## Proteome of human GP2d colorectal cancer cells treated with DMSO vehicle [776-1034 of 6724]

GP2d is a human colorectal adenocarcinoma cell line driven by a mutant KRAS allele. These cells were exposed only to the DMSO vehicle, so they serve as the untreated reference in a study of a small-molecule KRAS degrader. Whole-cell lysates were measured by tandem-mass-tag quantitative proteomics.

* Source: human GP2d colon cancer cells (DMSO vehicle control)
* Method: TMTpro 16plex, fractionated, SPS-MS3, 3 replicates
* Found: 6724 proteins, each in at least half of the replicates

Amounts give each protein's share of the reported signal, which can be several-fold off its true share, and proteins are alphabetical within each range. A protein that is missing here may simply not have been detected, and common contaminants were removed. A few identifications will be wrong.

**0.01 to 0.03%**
gene	protein
AACS	Acetoacetyl-CoA synthetase
ABCB7	Iron-sulfur clusters transporter ABCB7, mitochondrial
ACADVL	Very long-chain specific acyl-CoA dehydrogenase, mitochondrial
ACOT7	Cytosolic acyl coenzyme A thioester hydrolase
ACSL1	Long-chain-fatty-acid--CoA ligase 1
ACSL3	Fatty acid CoA ligase Acsl3
ACSL4	Long-chain-fatty-acid--CoA ligase 4
ACSL5	Long-chain-fatty-acid--CoA ligase 5
ACSM3	Acyl-coenzyme A synthetase ACSM3, mitochondrial
ADNP	Activity-dependent neuroprotector homeobox protein
ADRM1	Proteasomal ubiquitin receptor ADRM1
AGPS	Alkyldihydroxyacetonephosphate synthase, peroxisomal
AKAP9	A-kinase anchor protein 9
ALDH6A1	Methylmalonate-semialdehyde/malonate-semialdehyde dehydrogenase [acylating], mitochondrial
ALDOC	Fructose-bisphosphate aldolase C
ANP32A	Acidic leucine-rich nuclear phosphoprotein 32 family member A
AP1B1	AP-1 complex subunit beta-1
AP1G1	AP-1 complex subunit gamma-1
AP3M1	AP-3 complex subunit mu-1
APMAP	Adipocyte plasma membrane-associated protein
ARMT1	Damage-control phosphatase ARMT1
ASPH	Aspartyl/asparaginyl beta-hydroxylase
ATAD3B	ATPase family AAA domain-containing protein 3B
ATL3	Atlastin-3
ATP6V1H	V-type proton ATPase subunit H
ATXN2L	Ataxin-2-like protein
BDH1	D-beta-hydroxybutyrate dehydrogenase, mitochondrial
BIN1	Myc box-dependent-interacting protein 1
BOP1	Ribosome biogenesis protein BOP1
BPNT1	3'(2'),5'-bisphosphate nucleotidase 1
BZW2	eIF5-mimic protein 1
CAB39	Calcium-binding protein 39
CALM3/CALM2/CALM1	Calmodulin-3
CAPG	Macrophage-capping protein
CARM1	Histone-arginine methyltransferase CARM1
CCAR1	Cell division cycle and apoptosis regulator protein 1
CD9	CD9 antigen
CDK1	Cyclin-dependent kinase 1
CEBPZ	CCAAT/enhancer-binding protein zeta
CEMIP	Cell migration-inducing and hyaluronan-binding protein
CHCHD3	MICOS complex subunit MIC19
CLIC4	Chloride intracellular channel protein 4
CLPP	ATP-dependent Clp protease proteolytic subunit, mitochondrial
CNBP	CCHC-type zinc finger nucleic acid binding protein
COLGALT1	Procollagen galactosyltransferase 1
COPS2	COP9 signalosome complex subunit 2
CPD	Carboxypeptidase D
CPT2	Carnitine O-palmitoyltransferase 2, mitochondrial
CRYBG1	Beta/gamma crystallin domain-containing protein 1
CS	Citrate synthase, mitochondrial
CSK	Tyrosine-protein kinase CSK
CTNND1	Catenin delta-1
CTPS1	CTP synthase 1
CUL2	Cullin-2
CUL3	Cullin-3
CUL4B	Cullin-4B
CUL5	Cullin-5
CXADR	Coxsackievirus and adenovirus receptor
CYCS	Cytochrome c
CYRIB	CYFIP-related Rac1 interactor B
DAP3	Small ribosomal subunit protein mS29
DCTN2	Dynactin subunit 2
DDX41	Probable ATP-dependent RNA helicase DDX41
DFFA	DNA fragmentation factor subunit alpha
DHX30	ATP-dependent RNA helicase DHX30
DNMT1	DNA (cytosine-5)-methyltransferase 1
DOCK7	Dedicator of cytokinesis protein 7
EIF2AK2	Interferon-induced, double-stranded RNA-activated protein kinase
EIF3E	Eukaryotic translation initiation factor 3 subunit E
EIF3F	Eukaryotic translation initiation factor 3 subunit F
EIF3I	Eukaryotic translation initiation factor 3 subunit I
EIF3M	Eukaryotic translation initiation factor 3 subunit M
EIF4A2	Eukaryotic initiation factor 4A-II
EIF4H	Eukaryotic translation initiation factor 4H
EML4	Echinoderm microtubule-associated protein-like 4
EPHB2	Ephrin type-B receptor 2
ERC1	ELKS/Rab6-interacting/CAST family member 1
ERLIN2	Erlin-2
EXOSC10	Exosome complex component 10
FAM136A	Protein FAM136A
FAM162A	Protein FAM162A
FDXR	NADPH:adrenodoxin oxidoreductase, mitochondrial
FKBP5	Peptidyl-prolyl cis-trans isomerase FKBP5
FUBP1	Far upstream element-binding protein 1
FUS	RNA-binding protein FUS
G3BP2	Ras GTPase-activating protein-binding protein 2
GAK	Cyclin-G-associated kinase
GNL3	Guanine nucleotide-binding protein-like 3
GNPDA1	Glucosamine-6-phosphate deaminase 1
GPD2	Glycerol-3-phosphate dehydrogenase, mitochondrial
GRB2	Growth factor receptor-bound protein 2
GRHPR	Glyoxylate reductase/hydroxypyruvate reductase
GYS1	Glycogen [starch] synthase, muscle
HM13	Signal peptide peptidase
HMGA1	High mobility group protein HMG-I/HMG-Y
HMOX2	Heme oxygenase 2
HNRNPF	Heterogeneous nuclear ribonucleoprotein F
HNRNPU	Heterogeneous nuclear ribonucleoprotein U
IDH3B	Isocitrate dehydrogenase [NAD] subunit beta, mitochondrial
IGF2R	Cation-independent mannose-6-phosphate receptor
IMPDH1	Inosine-5'-monophosphate dehydrogenase 1
ITPA	Inosine triphosphate pyrophosphatase
IVD	Isovaleryl-CoA dehydrogenase, mitochondrial
KIF4A	Chromosome-associated kinesin KIF4A
KNOP1	Lysine-rich nucleolar protein 1
KYAT3	Kynurenine--oxoglutarate transaminase 3
L2HGDH	L-2-hydroxyglutarate dehydrogenase, mitochondrial
LARP1	La-related protein 1
LGALS3	Galectin-3
LMAN2	Vesicular integral-membrane protein VIP36
LRRC47	Leucine-rich repeat-containing protein 47
LSM6	U6 snRNA-associated Sm-like protein LSm6
MAN2A1	Alpha-mannosidase 2
MAPRE1	Microtubule-associated protein RP/EB family member 1
MAT2A	S-adenosylmethionine synthase isoform type-2
MCCC2	Methylcrotonoyl-CoA carboxylase beta chain, mitochondrial
MCU	Calcium uniporter protein, mitochondrial
MESD	LRP chaperone MESD
MIA3	Transport and Golgi organization protein 1 homolog
MIPEP	Mitochondrial intermediate peptidase
MMUT	Methylmalonyl-CoA mutase, mitochondrial
MPST	3-mercaptopyruvate sulfurtransferase
MRPL11	Large ribosomal subunit protein uL11m
MRPL37	Large ribosomal subunit protein mL37
MRPL39	Large ribosomal subunit protein mL39
MRPL46	Large ribosomal subunit protein mL46
MRPS11	Small ribosomal subunit protein uS11m
MRRF	Ribosome-recycling factor, mitochondrial
MTDH	Protein LYRIC
MYG1	MYG1 exonuclease
MYO5B	Unconventional myosin-Vb
NAA15	N-alpha-acetyltransferase 15, NatA auxiliary subunit
NAA25	N-alpha-acetyltransferase 25, NatB auxiliary subunit
NAA35	N-alpha-acetyltransferase 35, NatC auxiliary subunit
NAP1L4	Nucleosome assembly protein 1-like 4
NAPA	Alpha-soluble NSF attachment protein
NCAPG	Condensin complex subunit 3
NDUFS1	NADH-ubiquinone oxidoreductase 75 kDa subunit, mitochondrial
NHLRC2	NHL repeat-containing protein 2
NIBAN2	Protein Niban 2
NIFK	MKI67 FHA domain-interacting nucleolar phosphoprotein
NIPSNAP2	Protein NipSnap homolog 2
NLRP2	NACHT, LRR and PYD domains-containing protein 2
NME2/NME2P1	Nucleoside diphosphate kinase B
NNT	NAD(P) transhydrogenase, mitochondrial
NOC3L	Nucleolar complex protein 3 homolog
NOP16	Nucleolar protein 16
NQO2	Ribosyldihydronicotinamide dehydrogenase [quinone]
NT5C3A	Cytosolic 5'-nucleotidase 3A
NTPCR	Cancer-related nucleoside-triphosphatase
NUCB2	Nucleobindin-2
NUDT21	Cleavage and polyadenylation specificity factor subunit 5
NUFIP2	FMR1-interacting protein NUFIP2
NUP107	Nuclear pore complex protein Nup107
OTUB1	Ubiquitin thioesterase OTUB1
P4HA1	Prolyl 4-hydroxylase subunit alpha-1
PAFAH1B1	Platelet-activating factor acetylhydrolase IB subunit beta
PAK2	Serine/threonine-protein kinase PAK 2
PBDC1	Protein PBDC1
PDK1	[Pyruvate dehydrogenase (acetyl-transferring)] kinase isozyme 1, mitochondrial
PDLIM5	PDZ and LIM domain protein 5
PDXK	Pyridoxal kinase
PFAS	Phosphoribosylformylglycinamidine synthase
PFDN6	Prefoldin subunit 6
PFKFB2	6-phosphofructo-2-kinase/fructose-2,6-bisphosphatase 2
PGLS	6-phosphogluconolactonase
PKP3	Plakophilin-3
PLCB3	1-phosphatidylinositol 4,5-bisphosphate phosphodiesterase beta-3
POLR1B	DNA-directed RNA polymerase I subunit RPA2
POLR2B	DNA-directed RNA polymerase II subunit RPB2
PPA2	Inorganic pyrophosphatase 2, mitochondrial
PPM1G	Protein phosphatase 1G
PPME1	Protein phosphatase methylesterase 1
PPP5C	Serine/threonine-protein phosphatase 5
PRPF3	U4/U6 small nuclear ribonucleoprotein Prp3
PRPF4	U4/U6 small nuclear ribonucleoprotein Prp4
PRRC2A	Protein PRRC2A
PRXL2A	Peroxiredoxin-like 2A
PSMA5	Proteasome subunit alpha type-5
PSMB1	Proteasome subunit beta type-1
PSMC3	26S proteasome regulatory subunit 6A
PSMD12	26S proteasome non-ATPase regulatory subunit 12
PSMD5	26S proteasome non-ATPase regulatory subunit 5
PSME4	Proteasome activator complex subunit 4
PTCD3	Small ribosomal subunit protein mS39
PTGES2	Prostaglandin E synthase 2
PTPN23	Tyrosine-protein phosphatase non-receptor type 23
PUS7	Pseudouridylate synthase 7 homolog
PXN	Paxillin
PYM1	Partner of Y14 and mago
RAD23A	UV excision repair protein RAD23 homolog A
RB1	Retinoblastoma-associated protein
RBBP4	Histone-binding protein RBBP4
RBM25	RNA-binding protein 25
RBM26	RNA-binding protein 26
RBM39	RNA-binding protein 39
RBP7	Retinoid-binding protein 7
RDH11	Retinol dehydrogenase 11
RIDA	2-iminobutanoate/2-iminopropanoate deaminase
RNF213	E3 ubiquitin-protein ligase RNF213
RNMT	mRNA cap guanine-N(7) methyltransferase
RPAP3	RNA polymerase II-associated protein 3
RPL15	Large ribosomal subunit protein eL15
RPL27	Large ribosomal subunit protein eL27
RPL35A	Large ribosomal subunit protein eL33
RPL7L1	Ribosomal protein uL30-like
RPRD1B	Regulation of nuclear pre-mRNA domain-containing protein 1B
RPS26/RPS26P11	Small ribosomal subunit protein eS26
RRAS2	Ras-related protein R-Ras2
RRP9	U3 small nucleolar RNA-interacting protein 2
RTF1	RNA polymerase-associated protein RTF1 homolog
SAFB	Scaffold attachment factor B1
SBDS	Ribosome maturation protein SBDS
SCFD1	Sec1 family domain-containing protein 1
SEC24C	Protein transport protein Sec24C
SEL1L	Protein sel-1 homolog 1
SERPINB6	Serpin B6
SGTA	Small glutamine-rich tetratricopeptide repeat-containing protein alpha
SH3KBP1	SH3 domain-containing kinase-binding protein 1
SLC25A24	Mitochondrial adenyl nucleotide antiporter SLC25A24
SMARCC1	SWI/SNF complex subunit SMARCC1
SMARCC2	SWI/SNF complex subunit SMARCC2
SNX1	Sorting nexin-1
SNX5	Sorting nexin-5
SPAG1	Sperm-associated antigen 1
SPR	Sepiapterin reductase
SRPRA	Signal recognition particle receptor subunit alpha
SRSF11	Serine/arginine-rich splicing factor 11
SRSF7	Serine/arginine-rich splicing factor 7
SRSF9	Serine/arginine-rich splicing factor 9
SUPT6H	Transcription elongation factor SPT6
TAF15	TATA-binding protein-associated factor 2N
TBCE	Tubulin-specific chaperone E
TBRG4	FAST kinase domain-containing protein 4
TCERG1	Transcription elongation regulator 1
THNSL1	Threonine synthase-like 1
TJP1	Tight junction protein 1
TM9SF2	Transmembrane 9 superfamily member 2
TMED2	Transmembrane emp24 domain-containing protein 2
TNKS1BP1	182 kDa tankyrase-1-binding protein
TNPO1	Transportin-1
TPX2	Targeting protein for Xklp2
TRIP11	Thyroid receptor-interacting protein 11
TRMT10C	tRNA methyltransferase 10 homolog C
TSG101	Tumor susceptibility gene 101 protein
TSN	Translin
TSR1	Pre-rRNA-processing protein TSR1 homolog
TWF2	Twinfilin-2
TXLNA	Alpha-taxilin
UBA3	NEDD8-activating enzyme E1 catalytic subunit
UBE2O	(E3-independent) E2 ubiquitin-conjugating enzyme
USP10	Ubiquitin carboxyl-terminal hydrolase 10
USP24	Ubiquitin carboxyl-terminal hydrolase 24
VPS13C	Intermembrane lipid transfer protein VPS13C
WDHD1	WD repeat and HMG-box DNA-binding protein 1
WDR12	Ribosome biogenesis protein WDR12
XPNPEP1	Xaa-Pro aminopeptidase 1
XRN2	5'-3' exoribonuclease 2
ZYX	Zyxin